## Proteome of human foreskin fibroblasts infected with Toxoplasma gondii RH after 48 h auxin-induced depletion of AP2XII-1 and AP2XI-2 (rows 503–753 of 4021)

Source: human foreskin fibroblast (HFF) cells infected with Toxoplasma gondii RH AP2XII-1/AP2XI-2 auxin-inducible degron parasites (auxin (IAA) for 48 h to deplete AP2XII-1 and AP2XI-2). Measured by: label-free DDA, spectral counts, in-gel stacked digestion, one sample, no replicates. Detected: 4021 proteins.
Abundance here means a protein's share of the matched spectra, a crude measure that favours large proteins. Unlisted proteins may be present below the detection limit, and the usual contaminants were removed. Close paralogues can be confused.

Gene	Protein name	Matched species	Share (%)
BN1205_009980	Glucosephosphate-mutase GPM2	Toxoplasma gondii	0.047
PHB1	Prohibitin 1	Homo sapiens	0.047
RAB1A	Ras-related protein Rab-1A	Homo sapiens	0.046
RPL7	Large ribosomal subunit protein uL30	Homo sapiens	0.046
BN1205_100380	Putative eIF4-gamma/eIF5/eIF2b-epsilon carboxy-terminal domain protein	Toxoplasma gondii	0.046
BN1205_099250	peptidylprolyl isomerase	Toxoplasma gondii	0.046
MME	Neprilysin	Homo sapiens	0.046
BN1205_076080	DnaJ protein, putative	Toxoplasma gondii	0.046
BN1205_073760	DnaJ domain-containing protein	Toxoplasma gondii	0.046
LONP1	Lon protease homolog, mitochondrial	Homo sapiens	0.046
BN1205_076770	Calmodulin	Toxoplasma gondii	0.046
TGVEG_291960	Rhoptry kinase family protein ROP40 (Incomplete catalytic triad)	Toxoplasma gondii	0.046
ALDH18A1	Delta-1-pyrroline-5-carboxylate synthase	Homo sapiens	0.046
COL1A2	Collagen alpha-2(I) chain	Homo sapiens	0.046
CTSB	Cathepsin B	Homo sapiens	0.046
PPP2R1A	Serine/threonine-protein phosphatase 2A 65 kDa regulatory subunit A alpha isoform	Homo sapiens	0.046
TGVEG_266640	Acetyl-coenzyme A synthetase	Toxoplasma gondii	0.046
BN1205_073380	26S proteasome non-ATPase regulatory subunit,putative	Toxoplasma gondii	0.046
BN1205_062730	Uncharacterized protein	Toxoplasma gondii	0.046
CSPG4	Chondroitin sulfate proteoglycan 4	Homo sapiens	0.046
FAP	Prolyl endopeptidase FAP	Homo sapiens	0.046
KTN1	Kinectin	Homo sapiens	0.046
BN1205_062690	ATPase, AAA family domain-containing protein	Toxoplasma gondii	0.046
TGVEG_258870	Transmembrane protein	Toxoplasma gondii	0.046
BN1205_011620	G1 to S phase transition protein, putative	Toxoplasma gondii	0.046
BN1205_054660	Dense granule protein DG32	Toxoplasma gondii	0.046
BN1205_030370	Uncharacterized protein	Toxoplasma gondii	0.044
BN1205_094830	Emp24/gp25L/p24 family protein	Toxoplasma gondii	0.044
BN1205_023720	DnaJ domain-containing protein	Toxoplasma gondii	0.044
BN1205_002980	Nuclear factor NF7	Toxoplasma gondii	0.044
TGVEG_232600	Phospholipase, patatin family protein	Toxoplasma gondii	0.044
BN1205_084010	Succinate--CoA ligase	Toxoplasma gondii	0.044
GOT2	Aspartate aminotransferase, mitochondrial	Homo sapiens	0.044
BN1205_070150	DNA helicase	Toxoplasma gondii	0.044
BN1205_034040	Uncharacterized protein	Toxoplasma gondii	0.044
BN1205_057920	Uncharacterized protein	Toxoplasma gondii	0.044
BN1205_043130	Dihydrolipoyl dehydrogenase	Toxoplasma gondii	0.044
PLS3	Plastin-3	Homo sapiens	0.044
BN1205_098465	26S proteasome non-ATPase regulatory subunit 2,putative	Toxoplasma gondii	0.044
LDHB	L-lactate dehydrogenase B chain	Homo sapiens	0.044
BN1205_045200	60S ribosomal protein L8, putative	Toxoplasma gondii	0.044
A0A0F7UTU6	Eukaryotic peptide chain release factor subunit 1	Toxoplasma gondii	0.044
UBR4	E3 ubiquitin-protein ligase UBR4	Homo sapiens	0.044
G6PD	Glucose-6-phosphate 1-dehydrogenase	Homo sapiens	0.044
BN1205_033930	MA3 domain protein	Toxoplasma gondii	0.044
ITGAV	Integrin alpha-V	Homo sapiens	0.044
PFKP	ATP-dependent 6-phosphofructokinase, platelet type	Homo sapiens	0.044
PRDX4	Peroxiredoxin-4	Homo sapiens	0.044
NIBAN2	Protein Niban 2	Homo sapiens	0.044
BN1205_084980	RNA binding motif-containing protein	Toxoplasma gondii	0.043
SURF4	Surfeit locus protein 4	Homo sapiens	0.043
CALU	Calumenin	Homo sapiens	0.043
MRC2	C-type mannose receptor 2	Homo sapiens	0.043
BN1205_076480	Signal recognition particle subunit SRP68	Toxoplasma gondii	0.043
CAP1	Adenylyl cyclase-associated protein 1	Homo sapiens	0.043
BN1205_004550	C3H1-type domain-containing protein	Toxoplasma gondii	0.043
BN1205_022700	Heat shock protein	Toxoplasma gondii	0.043
BN1205_097300	Putative collagen alpha-1(III) chain, related protein	Toxoplasma gondii	0.043
TGVEG_215040	HEAT repeat-containing protein	Toxoplasma gondii	0.043
BN1205_049265	40s ribosomal protein S14, putative	Toxoplasma gondii	0.043
BN1205_084550	CCR4-Not complex component, Not1 domain-containing protein, conserved	Toxoplasma gondii	0.043
TGVEG_325100	Uncharacterized protein	Toxoplasma gondii	0.043
BN1205_098730	AP-1 complex subunit gamma	Toxoplasma gondii	0.043
BN1205_096300	Serine/threonine-protein phosphatase T	Toxoplasma gondii	0.043
A0A0F7UNZ5	Uncharacterized protein	Toxoplasma gondii	0.043
RPS4X	Small ribosomal subunit protein eS4, X isoform	Homo sapiens	0.043
SLC25A3	Solute carrier family 25 member 3	Homo sapiens	0.043
BN1205_014290	Putative transmembrane protein	Toxoplasma gondii	0.043
DNAJC13	DnaJ homolog subfamily C member 13	Homo sapiens	0.043
BN1205_073480	26S protease regulatory subunit 8, putative	Toxoplasma gondii	0.043
PLIN3	Perilipin-3	Homo sapiens	0.041
ARF4	ADP-ribosylation factor 4	Homo sapiens	0.041
TGVEG_225125	Pre-rRNA processing protein	Toxoplasma gondii	0.041
BN1205_031650	Centromere/microtubule binding protein,putative	Toxoplasma gondii	0.041
BN1205_048125	Megakaryocyte stimulating factor, putative	Toxoplasma gondii	0.041
BN1205_068990	26S proteasome regulatory ATPase subunit,putative	Toxoplasma gondii	0.041
BN1205_032610	Fusaric acid resistance-like protein	Toxoplasma gondii	0.041
BN1205_064300	ATP citrate synthase	Toxoplasma gondii	0.041
ACO2	Aconitate hydratase, mitochondrial	Homo sapiens	0.041
BN1205_057160	Delta-aminolevulinic acid dehydratase	Toxoplasma gondii	0.041
BN1205_096100	60S ribosomal protein L23, putative	Toxoplasma gondii	0.041
BN1205_099490	3-methyl-2-oxobutanoate dehydrogenase (2-methylpropanoyl-transferring)	Toxoplasma gondii	0.041
BN1205_017200	Protein transport protein Sec61 alpha subunit isoform 1, putative	Toxoplasma gondii	0.041
BN1205_040020	Myosin heavy chain, putative	Toxoplasma gondii	0.041
BN1205_081010	CMGC kinase, GSK family TgPK3	Toxoplasma gondii	0.041
AARS1	Alanine--tRNA ligase, cytoplasmic	Homo sapiens	0.041
SYNCRIP	Heterogeneous nuclear ribonucleoprotein Q	Homo sapiens	0.041
STT3A	Dolichyl-diphosphooligosaccharide--protein glycosyltransferase subunit STT3A	Homo sapiens	0.041
BN1205_074080	ATP-binding cassette protein subfamily B member 1	Toxoplasma gondii	0.041
BN1205_032480	60S ribosomal protein L9, putative	Toxoplasma gondii	0.041
BN1205_103255	Uncharacterized protein	Toxoplasma gondii	0.041
BN1205_011390	Pre-mRNA-processing factor 19	Toxoplasma gondii	0.041
NT5E	5'-nucleotidase	Homo sapiens	0.041
A0A0F7USS0	aspartyl aminopeptidase	Toxoplasma gondii	0.04
ARHGAP1	Rho GTPase-activating protein 1	Homo sapiens	0.04
ANXA4	Annexin A4	Homo sapiens	0.04
TMEM43	Transmembrane protein 43	Homo sapiens	0.04
BN1205_054550	Trehalose-6-phosphate synthase domain-containing protein	Toxoplasma gondii	0.04
BN1205_046120	Dense granule protein 7	Toxoplasma gondii	0.04
BN1205_070430	Arginine N-methyltransferase 1	Toxoplasma gondii	0.04
GSN	Gelsolin	Homo sapiens	0.04
BN1205_067710	Uncharacterized protein	Toxoplasma gondii	0.04
NAMPT	Nicotinamide phosphoribosyltransferase	Homo sapiens	0.04
RPS7	Small ribosomal subunit protein eS7	Homo sapiens	0.04
BN1205_000410	Enoyl-acyl carrier reductase	Toxoplasma gondii	0.04
BN1205_075890	mitogen-activated protein kinase kinase	Toxoplasma gondii	0.04
BN1205_043540	ER membrane protein complex subunit 1	Toxoplasma gondii	0.04
RAP1B	Ras-related protein Rap-1b	Homo sapiens	0.04
BN1205_075480	Uncharacterized protein	Toxoplasma gondii	0.04
BN1205_062610	phenylalanine--tRNA ligase	Toxoplasma gondii	0.04
BN1205_023200	Brf1p family coiled coil protein	Toxoplasma gondii	0.04
BN1205_069740	6-phosphogluconate dehydrogenase, decarboxylating	Toxoplasma gondii	0.04
BN1205_052910	Dense-granule antigen DG32	Toxoplasma gondii	0.04
PABPC1	Polyadenylate-binding protein 1	Homo sapiens	0.04
BN1205_075635	Thioredoxin domain protein	Toxoplasma gondii	0.04
BN1205_082690	NADH:ubiquinone reductase (non-electrogenic)	Toxoplasma gondii	0.04
BN1205_107290	Calcium-dependent protein kinase 1	Toxoplasma gondii	0.04
BN1205_083340	Strictosidine synthase domain-containing protein	Toxoplasma gondii	0.04
PLOD2	Procollagen-lysine,2-oxoglutarate 5-dioxygenase 2	Homo sapiens	0.04
CAPN2	Calpain-2 catalytic subunit	Homo sapiens	0.04
NNT	NAD(P) transhydrogenase, mitochondrial	Homo sapiens	0.04
DDX1	ATP-dependent RNA helicase DDX1	Homo sapiens	0.04
HSPB1	Heat shock protein beta-1	Homo sapiens	0.04
BN1205_073950	46 kDa FK506-binding nuclear protein, putative	Toxoplasma gondii	0.04
TGVEG_441960	SAG-related sequence protein SRS48K	Toxoplasma gondii	0.04
NME2	Nucleoside diphosphate kinase B	Homo sapiens	0.04
RPL3	Large ribosomal subunit protein uL3	Homo sapiens	0.04
DDX17	Probable ATP-dependent RNA helicase DDX17	Homo sapiens	0.04
A0A0F7VC66	60s ribosomal protein l6, putative	Toxoplasma gondii	0.04
FERMT2	Fermitin family homolog 2	Homo sapiens	0.04
SEC23A	Protein transport protein Sec23A	Homo sapiens	0.04
BN1205_022550	Prohibitin	Toxoplasma gondii	0.038
BN1205_015900	Citrate synthase	Toxoplasma gondii	0.038
PTGS1	Prostaglandin G/H synthase 1	Homo sapiens	0.038
BN1205_037840	Proteasome subunit alpha type	Toxoplasma gondii	0.038
TGVEG_253750	PLU-1 family protein	Toxoplasma gondii	0.038
BN1205_085930	Tubulin beta chain	Toxoplasma gondii	0.038
AP2A1	AP-2 complex subunit alpha-1	Homo sapiens	0.038
MOGS	Mannosyl-oligosaccharide glucosidase	Homo sapiens	0.038
BN1205_070700	EF-1 guanine nucleotide exchange domain-containing protein	Toxoplasma gondii	0.038
TGVEG_308920	Splicing factor U2AF protein	Toxoplasma gondii	0.038
SLC1A5	Neutral amino acid transporter B(0)	Homo sapiens	0.038
GSTP1	Glutathione S-transferase P	Homo sapiens	0.038
VPS35	Vacuolar protein sorting-associated protein 35	Homo sapiens	0.038
RARS1	Arginine--tRNA ligase, cytoplasmic	Homo sapiens	0.038
SEC63	Translocation protein SEC63 homolog	Homo sapiens	0.038
TUFM	Elongation factor Tu, mitochondrial	Homo sapiens	0.038
TGVEG_207010	SAG-related sequence SRS48K	Toxoplasma gondii	0.038
TGVEG_263050	60S ribosomal protein L13	Toxoplasma gondii	0.038
BN1205_109460	Putative hydrolase family or acyltransferase family,related protein	Toxoplasma gondii	0.038
HSPA4	Heat shock 70 kDa protein 4	Homo sapiens	0.038
EMC1	ER membrane protein complex subunit 1	Homo sapiens	0.038
BN1205_052330	FACT complex subunit	Toxoplasma gondii	0.038
DCN	Decorin	Homo sapiens	0.038
BN1205_039780	V-type proton ATPase subunit H	Toxoplasma gondii	0.038
IMMT	MICOS complex subunit MIC60	Homo sapiens	0.038
TGVEG_280380	poly(ADP-ribose) glycohydrolase	Toxoplasma gondii	0.038
UGDH	UDP-glucose 6-dehydrogenase	Homo sapiens	0.038
UQCRC1	Cytochrome b-c1 complex subunit 1, mitochondrial	Homo sapiens	0.038
OGDH	2-oxoglutarate dehydrogenase complex component E1	Homo sapiens	0.038
GFPT1	Glutamine--fructose-6-phosphate aminotransferase [isomerizing] 1	Homo sapiens	0.038
BN1205_094230	AMP-binding enzyme domain-containing protein	Toxoplasma gondii	0.037
TMED10	Transmembrane emp24 domain-containing protein 10	Homo sapiens	0.037
LMAN1	Protein ERGIC-53	Homo sapiens	0.037
BN1205_021220	Chromatin remodelling complex protein SNF2L,putative	Toxoplasma gondii	0.037
UTRN	Utrophin	Homo sapiens	0.037
TGVEG_305980	Pyruvate dehydrogenase complex subunit PDH-E3I	Toxoplasma gondii	0.037
CCT4	T-complex protein 1 subunit delta	Homo sapiens	0.037
CYP51A1	Lanosterol 14-alpha demethylase	Homo sapiens	0.037
TGVEG_308840	SAG-related sequence SRS51	Toxoplasma gondii	0.037
BN1205_028775	Proteasome subunit alpha type 1, putative	Toxoplasma gondii	0.037
BN1205_095540	rRNA 2'-O-methyltransferase fibrillarin	Toxoplasma gondii	0.037
BN1205_050530	Nucleoside diphosphate kinase	Toxoplasma gondii	0.037
NNMT	Nicotinamide N-methyltransferase	Homo sapiens	0.037
MYL12A	Myosin regulatory light chain 12A	Homo sapiens	0.037
SERPINE2	Glia-derived nexin	Homo sapiens	0.037
BN1205_107480	Glutathione s-transferase, n-terminal domain containing protein	Toxoplasma gondii	0.037
BN1205_064440	26S proteasome non-ATPase regulatory subunit 4,putative	Toxoplasma gondii	0.037
MAP1B	Microtubule-associated protein 1B	Homo sapiens	0.037
HSD17B4	Peroxisomal multifunctional enzyme type 2	Homo sapiens	0.037
P4HA2	Prolyl 4-hydroxylase subunit alpha-2	Homo sapiens	0.037
BN1205_061890	High-temperature-induced dauer-formation protein	Toxoplasma gondii	0.037
BN1205_028510	Adenylosuccinate lyase, putative	Toxoplasma gondii	0.037
BN1205_079200	Myosin C	Toxoplasma gondii	0.037
BN1205_035630	Tetratricopeptide repeat-containing protein	Toxoplasma gondii	0.037
BN1205_070360	RuvB-like helicase	Toxoplasma gondii	0.036
NUMA1	Nuclear mitotic apparatus protein 1	Homo sapiens	0.036
TARS1	Threonine--tRNA ligase 1, cytoplasmic	Homo sapiens	0.036
PCBP1	Poly(rC)-binding protein 1	Homo sapiens	0.036
CLIC4	Chloride intracellular channel protein 4	Homo sapiens	0.036
BN1205_085050	Cysteine repeat modular protein, putative	Toxoplasma gondii	0.036
BN1205_040350	40S ribosomal protein S17, putative	Toxoplasma gondii	0.036
BN1205_027890	Nucleoside-triphosphatase I	Toxoplasma gondii	0.036
TGVEG_219810	Transmembrane protein	Toxoplasma gondii	0.036
BN1205_064170	N-terminal acetyltransferase complex subunit NA RG 1, putative	Toxoplasma gondii	0.036
ACTR3	Actin-related protein 3	Homo sapiens	0.036
CAT	Catalase	Homo sapiens	0.036
BN1205_068740	PCI domain-containing protein	Toxoplasma gondii	0.036
SF3B1	Splicing factor 3B subunit 1	Homo sapiens	0.036
BN1205_084960	Nucleolar phosphoprotein nucleolin, putative	Toxoplasma gondii	0.036
BN1205_085800	26S proteasome regulatory subunit 4 homolog	Toxoplasma gondii	0.036
ECPAS	Proteasome adapter and scaffold protein ECM29	Homo sapiens	0.036
BN1205_043715	NAC domain-containing protein	Toxoplasma gondii	0.036
ALDH7A1	Alpha-aminoadipic semialdehyde dehydrogenase	Homo sapiens	0.036
BN1205_016390	Uncharacterized protein	Toxoplasma gondii	0.036
G3BP1	Ras GTPase-activating protein-binding protein 1	Homo sapiens	0.036
A0A0F7V546	Phospholipase/carboxylesterase, putative	Toxoplasma gondii	0.036
TGVEG_248880	GTPase RAB7	Toxoplasma gondii	0.036
RPL7A	Large ribosomal subunit protein eL8	Homo sapiens	0.036
TGVEG_290005	Proteasome subunit beta type 1	Toxoplasma gondii	0.036
BN1205_000375	SAG-related sequence SRS59B	Toxoplasma gondii	0.036
COPB2	Coatomer subunit beta'	Homo sapiens	0.036
BN1205_034340	ubiquitinyl hydrolase 1	Toxoplasma gondii	0.036
BN1205_058910	Cell division protein 48, putative	Toxoplasma gondii	0.036
SEC31A	Protein transport protein Sec31A	Homo sapiens	0.036
PCYOX1	Prenylcysteine oxidase 1	Homo sapiens	0.036
DARS1	Aspartate--tRNA ligase, cytoplasmic	Homo sapiens	0.036
BN1205_013540	EGF family domain-containing protein	Toxoplasma gondii	0.036
BN1205_107270	RNA binding protein, putative	Toxoplasma gondii	0.036
BN1205_083780	L-dopachrome isomerase	Toxoplasma gondii	0.034
BN1205_001980	GAP40	Toxoplasma gondii	0.034
BN1205_027560	Uncharacterized protein	Toxoplasma gondii	0.034
BN1205_050030	Rhoptry protein ROP7	Toxoplasma gondii	0.034
BN1205_080800	RNA binding motif-containing protein	Toxoplasma gondii	0.034
TGVEG_320600	Cold-shock DNA-binding domain-containing protein	Toxoplasma gondii	0.034
BN1205_093740	Uncharacterized protein	Toxoplasma gondii	0.034
NRP1	Neuropilin-1	Homo sapiens	0.034
CBR1	Carbonyl reductase [NADPH] 1	Homo sapiens	0.034
ECHS1	Enoyl-CoA hydratase, mitochondrial	Homo sapiens	0.034
PHB2	Prohibitin-2	Homo sapiens	0.034
ASS1	Argininosuccinate synthase	Homo sapiens	0.034
BN1205_016920	Putative transmembrane protein	Toxoplasma gondii	0.034
BN1205_054400	Myosin light chain 2, putative	Toxoplasma gondii	0.034
BN1205_075720	Eukaryotic translation initiation factor 2A	Toxoplasma gondii	0.034
ACSL3	Fatty acid CoA ligase Acsl3	Homo sapiens	0.034
LAP3	Cytosol aminopeptidase	Homo sapiens	0.034
ACADVL	Very long-chain specific acyl-CoA dehydrogenase, mitochondrial	Homo sapiens	0.034
EIF4G1	Eukaryotic translation initiation factor 4 gamma 1	Homo sapiens	0.034
BN1205_103640	Cof family hydrolase subfamily protein	Toxoplasma gondii	0.034
BN1205_034070	Proteasome subunit alpha type-2	Toxoplasma gondii	0.034
FKBP9	Peptidyl-prolyl cis-trans isomerase FKBP9	Homo sapiens	0.034
RPLP0	Large ribosomal subunit protein uL10	Homo sapiens	0.034
BN1205_060210	Putative Pb-reticulocyte-binding protein	Toxoplasma gondii	0.034
MYLK	Myosin light chain kinase, smooth muscle	Homo sapiens	0.034
BN1205_093870	60S acidic ribosomal protein P2, putative	Toxoplasma gondii	0.034
TMED2	Transmembrane emp24 domain-containing protein 2	Homo sapiens	0.034
COMT	Catechol O-methyltransferase	Homo sapiens	0.034
PSMD3	26S proteasome non-ATPase regulatory subunit 3	Homo sapiens	0.034
BN1205_071200	Peptidase S15, putative	Toxoplasma gondii	0.034
TGVEG_248600	Aspartate aminotransferase	Toxoplasma gondii	0.034
UQCRC2	Cytochrome b-c1 complex subunit 2, mitochondrial	Homo sapiens	0.034